**I-2 Inhibitor-2, isoform B in Drosophila melanogaster**

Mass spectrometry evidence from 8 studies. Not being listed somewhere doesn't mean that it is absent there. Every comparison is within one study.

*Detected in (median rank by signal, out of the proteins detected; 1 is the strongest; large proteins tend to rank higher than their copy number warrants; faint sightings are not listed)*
testis | #850 of 5700 (1 study)
embryo | #790 of 1600 (1 study)
S2R+ cells | #2200 of 4200 (1 study)
head | #2500 of 5300 (3 studies, 2200 to 3400)
whole body | #2900 of 4900 (2 studies, 1600 to 4200)

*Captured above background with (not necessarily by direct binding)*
cytosolic V5-TurboID vs lacZ without TurboID, in NeutrAvidin pull-downs of biotinylated proteins from fat body of Drosophila melanogaster larvae 6 h after wing imaginal disc ablation: quantified only in cytosolic V5-TurboID (n=3)
cytosolic V5-TurboID vs lacZ without TurboID, in NeutrAvidin pull-downs of biotinylated proteins from fat body of Drosophila melanogaster larvae 0 h after wing imaginal disc ablation: quantified only in cytosolic V5-TurboID (n=3)
cytosolic V5-TurboID vs lacZ without TurboID, in NeutrAvidin pull-downs of biotinylated proteins from fat body of non-ablated Drosophila melanogaster larvae, sampled at the 0 h time point: quantified only in cytosolic V5-TurboID (n=3)